**Homo sapiens SDCBP2, Syntenin-2**

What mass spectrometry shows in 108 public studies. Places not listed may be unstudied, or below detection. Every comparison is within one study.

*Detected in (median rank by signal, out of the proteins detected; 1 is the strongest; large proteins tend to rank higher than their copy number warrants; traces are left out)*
  3D intestinal model | #160 of 1100 (1 study)
  3D intestinal model (Homo sapiens with Entamoeba histolytica) | #210 of 1200 (1 study)
  skin organoid epidermis | #920 of 7100 (1 study)
  organotypic epidermis | #1000 of 6700 (1 study)
  intestinal organoid monolayers (Homo sapiens with microbial community) | #1300 of 6300 (1 study)
  stool microbiome (microbial community with Homo sapiens) | #470 of 720 (1 study)
  stratum corneum | #1100 of 3500 (1 study)
  OE19 cells | #1100 of 3200 (1 study)
  EGI-1 cells | #1600 of 5800 (1 study)
  esophagus | #1700 of 5800 (3 studies, 1600 to 2200)
  colon organoids | #1900 of 7400 (1 study)
  epidermis | #1000 of 1900 (1 study)
  pancreatic ductal adenocarcinoma xenograft (Homo sapiens with Mus musculus) | #1300 of 2800 (1 study)
  pancreatic ductal adenocarcinoma cells | #930 of 1400 (1 study)
  jejunal enterocytes | #2000 of 6200 (1 study)
  sputum | #1200 of 2000 (1 study)
  amniotic fluid | #1100 of 1700 (2 studies, 1000 to 1100)
  RERF-LC-KJ cells | #1500 of 3300 (1 study)
  tear fluid | #1500 of 3000 (5 studies, 550 to 2200)
  bronchial epithelial cells (Homo sapiens with Severe acute respiratory syndrome coronavirus 2) | #2000 of 5400 (1 study)
  bronchial epithelial cells (Homo sapiens with Severe acute respiratory syndrome-related coronavirus) | #2100 of 5400 (1 study)
  epidermis of skin equivalent | #1700 of 3700 (1 study)
  MCF10A cells | #2400 of 6800 (6 studies, 1500 to 3700)
  jejunal mucosa | #2300 of 6400 (1 study)
  esophageal epithelium | #1500 of 2500 (1 study)
  choroid plexus organoids | #2500 of 6300 (1 study)
  HPAF-II cells | #1900 of 3400 (2 studies, 1300 to 2400)
  gingival crevicular fluid (Homo sapiens with microbial community) | #1600 of 2500 (1 study)
  pancreas | #2700 of 6200 (1 study)
  intestinal epithelial cell monolayers | #2500 of 5500 (1 study)
  colon goblet cells | #2900 of 6800 (1 study)
  KM12 cells | #2900 of 6700 (1 study)
  bronchial epithelial cells | #2600 of 5500 (1 study)
  C3A cells | #2100 of 3400 (1 study)
  transplanted colon organoids | #3000 of 6700 (1 study)
  LS180 cells | #3900 of 11000 (1 study)
  liver | #2600 of 4600 (3 studies, 2200 to 3200)
  MDA-MB-468 cells | #4000 of 11000 (1 study)
  LNCaP AI cells | #3300 of 6700 (1 study)
  SCC61 cells | #2300 of 3300 (1 study)
  skin | #2900 of 5200 (3 studies, 420 to 3200)
  AGS cells | #3000 of 5300 (3 studies, 2200 to 3200)
  VL-17A cells | #3200 of 6100 (1 study)
  liver spheroids | #3200 of 5900 (1 study)
  liver metastasis | #3500 of 7000 (1 study)
  head and neck squamous cell carcinoma tumor | #4100 of 9200 (1 study)
  bile duct | #2900 of 4600 (1 study)
  HaCaT cells | #3500 of 6800 (2 studies, 2400 to 4700)
  colorectal adenoma | #3400 of 6300 (2 studies, 3300 to 3600)
  Capan-2 cells | #3000 of 4900 (1 study)
  SNU-C5 cells (Homo sapiens with Escherichia coli) | #4300 of 9100 (1 study)
  keratinocytes | #3200 of 4900 (1 study)
  HBEC3-KT cells | #3100 of 4600 (1 study)
  SNU-C5 cells | #4200 of 8000 (1 study)
  colorectal tumor | #4000 of 7000 (2 studies, 2500 to 5600)
  Caco-2 cells | #3500 of 5200 (1 study)
  NCI-H1568 cells | #4300 of 7200 (1 study)
  LS1034 cells | #4600 of 7900 (1 study)
  HCT116 cells | #5500 of 11000 (1 study)
  jejunal enteroids | #4400 of 6700 (1 study)
  metastatic pancreatic ductal adenocarcinoma tumor | #4600 of 7000 (1 study)
  SK-MEL-28 cells | #5800 of 11000 (1 study)
  PANC-1 cells | #5200 of 8600 (1 study)
  H441 cells | #5200 of 7600 (1 study)
  SW1463 cells | #5600 of 8600 (1 study)
  HEK293 cells | #6300 of 11000 (1 study)
  1321N1 cells | #6500 of 11000 (1 study)

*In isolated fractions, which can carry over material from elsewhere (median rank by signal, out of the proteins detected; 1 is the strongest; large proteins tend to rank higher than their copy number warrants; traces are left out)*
  MCF10A cells, extracellular vesicles | #54 of 1300 (2 studies, 40 to 69)
  AGS cells, extracellular vesicles | #76 of 1400 (1 study)
  amniotic fluid, extracellular vesicles | #130 of 3400 (3 studies, 77 to 140)
  AGS cells, extracellular vesicles (Homo sapiens with Helicobacter pylori) | #90 of 1600 (1 study)
  Caco-2 cells, extracellular vesicles | #110 of 1700 (1 study)
  COLO 205 cells, extracellular vesicles | #300 of 2100 (1 study)
  MIHA cells, extracellular vesicles | #420 of 1800 (1 study)
  urine, extracellular vesicles | #400 of 1500 (1 study)
  LNCaP cells, extracellular vesicles | #730 of 3800 (1 study)
  colorectal cancer organoids, culture medium | #940 of 3700 (1 study)

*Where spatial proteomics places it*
  cytosol | NCI-H2009 cells

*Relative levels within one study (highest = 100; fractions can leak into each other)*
  stomach cancer cell lines 100, large intestine cancer cell lines 14, prostate cancer cell lines 12, pancreas cancer cell lines 11, down to pleura cancer cell lines 2
  HCC1937 cells 100, HCC1954 cells 45, HCC70 cells 39, SK-BR-3 cells 26, down to MCF7 cells 20
  HCC38 cells 100, BT-20 cells 84, HCC1143 cells 54, SUM149PT cells 38, down to CAL-51 cells 21
  MDA-MB-468 cells 100, HCC1937 cells 83, SUM185PE cells 56, MDA-MB-453 cells 33, down to HCC2157 cells 26
  SK-MEL-3 cells 100, SH-4 cells 75, SK-MEL-1 cells 56, G-361 cells 38, down to A375 cells 2
  HuH-6 cells 100, HuH-1 cells 92, Hep3B cells 76, PLC/PRF/5 cells 73, down to HepG2 cells 24
  Huh-6 cells 100, HuH-1 cells 92, Hep3B cells 76, PLC/PRF/5 cells 73, down to HepG2 cells 24
  BT-549 cells 100, MCF10A cells 4, MDA-MB-231 cells 1
  fractions of MDA-MB-231 cells: small extracellular vesicles 100, large extracellular vesicles 14, blebbisomes 7, motile vesicles 3

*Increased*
  gefitinib (24 h) vs untreated, both with control siRNA — human A431 epidermoid carcinoma cells — 1.5× (n=3)
  gefitinib (48 h) vs untreated, both with control siRNA — human A431 epidermoid carcinoma cells — 1.8× (n=3)
  gefitinib (48 h) vs untreated, both with BCL6 siRNA — human A431 epidermoid carcinoma cells — 1.4× (n=3)
  SARS-CoV infection vs mock, both vehicle-treated — primary normal human bronchial epithelial cells (NHBE) grown in culture — 1.5× (n=6)
  SARS-CoV-2 infection vs mock, both vehicle-treated — primary normal human bronchial epithelial cells (NHBE) grown in culture — 1.6× (n=6)
  differentiated cells vs stem cells — differentiated epithelial cells of human colon organoids grown in vitro vs stem cells of human colon organoids grown in vitro — 7.2× (n=3)
  goblet cells vs stem cells — goblet cells of human colon organoids grown in vitro vs stem cells of human colon organoids grown in vitro — 3× (n=3)
  interferon gamma (600 ng/ml, 48 h) vs DMSO vehicle control — colorectal cancer patient-derived organoid cells expanded in culture — 5.5× (n=3)
  toxic epidermal necrolysis vs healthy skin — pan-cytokeratin-positive keratinocytes laser-microdissected from FFPE skin biopsies of people — 2.5× (n=5)
  neoplastic parenchyma vs histologically healthy acinar parenchyma — microdissected parenchymal regions of pancreas from pancreatic ductal adenocarcinoma patients — 6× (n=9)
  doxycycline-induced AFG3L2 E408Q vs uninduced (DMSO) — human HEK cells with inducible His-tagged AFG3L2 — 1.9× (n=5)
  doxycycline-induced SPG7 E409Q vs uninduced (DMSO) — human HEK cells with inducible His-tagged SPG7 — 2.1× (n=5)
  basal-out suspension culture vs Matrigel culture, both in differentiation medium for 6 days — human jejunal enteroids derived from adult stem cells — 16× (n=4)
  apical-out suspension culture vs Matrigel culture, both in differentiation medium for 6 days — human jejunal enteroids derived from adult stem cells — 12× (n=4)
  10 nM R1881 vs ethanol vehicle — human LNCaP cells grown in charcoal-stripped serum medium — quantified only in R1881 (n=3)
  FGF2 (24 h) vs control — human MCF-7 breast cancer cells — quantified only in FGF2 24 h (n=3)
  FGF4 (24 h) vs control — human MCF-7 breast cancer cells — quantified only in FGF4 24 h (n=3)
  pancreatic ductal adenocarcinoma vs normal — formalin-fixed paraffin-embedded pancreas tissue from people — quantified only in ductal adenocarcinoma (n=9)
  compound T (48 h) vs DMSO — human PC3 cells — 4.6× (n=3)
  signet ring carcinoma cells vs non-cancerous epithelial cells — laser-microdissected cells from formalin-fixed prostate tissue of a patient with signet ring cell carcinoma — 5× (n=3)
  10 µM TBBPA vs DMSO (8 days) — in vitro differentiated human SGBS adipocytes — 1.9× (n=4)
  10-fold excess cysteine vs complete medium (24 h) — human SKBR3 cells — 19× (n=3)
  hypoxia vs normoxia, both at pH 6.4 — human SW1222 colorectal cancer cells — 4.5× (n=3)
  acidic pH 6.4 vs pH 7.4, both in hypoxia — human SW1222 colorectal cancer cells — 4.5× (n=3)

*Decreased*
  22Rv1 prostate cancer cells vs benign RWPE-1 cells, both in MEM — human 22Rv1 prostate cancer cells vs human RWPE-1 benign prostate epithelial cells — quantified only in RWPE-1 MEM (n=3)
  term vs second trimester gestation — extracellular vesicles isolated from human amniotic fluid — 1.6× (n=6)
  3D culture vs 2D culture — human C3A hepatocellular carcinoma cells — 4.1× (n=3)
  iPSC 201B7 vs parental dermal fibroblasts — human induced pluripotent stem cells 201B7 vs human dermal fibroblasts HDF1388 in culture — quantified only in Fibroblasts (n=3)
  lymphocyte-rich hepatocellular carcinoma vs adjacent normal tissue — formalin-fixed paraffin-embedded liver tissue from patients with hepatocellular carcinoma — 1.8× (n=13)
  LNCaP prostate cancer cells vs benign RWPE-1 cells, both in MEM — human LNCaP prostate cancer cells vs human RWPE-1 benign prostate epithelial cells — quantified only in RWPE-1 MEM (n=3)
  large cell neuroendocrine carcinoma vs adenocarcinoma — early-stage non-small cell lung cancer tumours — 1.5× (n=10)
  MDA-MB-231 triple-negative breast cancer cells vs non-tumorigenic MCF-10A cells — human MDA-MB-231 breast cancer cells vs human MCF-10A breast epithelial cells — 6.7× (n=9)
  IFN-γ (24 h) vs no IFN-γ, both with negative control siRNA — human NCI-H1944 lung adenocarcinoma cells — 1.5× (n=3)
  IFN-γ (48 h) vs no IFN-γ, both with negative control siRNA — human NCI-H1944 lung adenocarcinoma cells — 1.8× (n=3)
  IFN-γ (24 h) vs no IFN-γ, both with PTP4A1 siRNA — human NCI-H1944 lung adenocarcinoma cells — 1.5× (n=3)
  IFN-γ (48 h) vs no IFN-γ, both with PTP4A1 siRNA — human NCI-H1944 lung adenocarcinoma cells — 1.6× (n=3)
  PC3 prostate cancer cells vs benign RWPE-1 cells, both in MEM — human PC3 prostate cancer cells vs human RWPE-1 benign prostate epithelial cells — quantified only in RWPE-1 MEM (n=3)

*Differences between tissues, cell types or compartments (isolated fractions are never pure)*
  exomeres vs extracellular vesicle pellet, 2D culture — conditioned medium of human DiFi colorectal cancer cells — 9.3× lower (n=3)
  supermeres vs extracellular vesicle pellet, 2D culture — conditioned medium of human DiFi colorectal cancer cells — quantified only in EV pellet 2D (n=3)
  supermeres vs extracellular vesicle pellet, 3D culture — conditioned medium of human DiFi colorectal cancer cells — quantified only in EV pellet 3D (n=3)
  non-vesicular fraction vs small EVs — conditioned medium of human DiFi colorectal cancer cells grown in a 3D hollow-fiber bioreactor — 11× lower (n=4)
  MoVes vs small EVs — extracellular vesicles from human MDA-MB-231 breast cancer cells — 31× lower (n=3)
  ductal organoids vs exocrine tissue — Homo sapiens — quantified only in Ductal organoids (n=2)
  small extracellular vesicles vs cell lysate — human SW620 colorectal cancer cells — quantified only in SW620 sEV (n=3)

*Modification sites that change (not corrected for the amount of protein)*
  S7 phosphorylation (Q9H190): 10% serum (10 min) vs untreated — human HaCaT cells — 3.6× lower (n=4)
  Y5 phosphotyrosine (Q9H190): ETC-159 (56 h) vs vehicle — orthotopic xenograft tumours of human HPAF-II pancreatic cancer cells in NSG mice — 3.3× higher (n=5)
  Y93 phosphotyrosine (Q9H190): ETC-159 (56 h) vs vehicle — orthotopic xenograft tumours of human HPAF-II pancreatic cancer cells in NSG mice — 1.9× higher (n=5)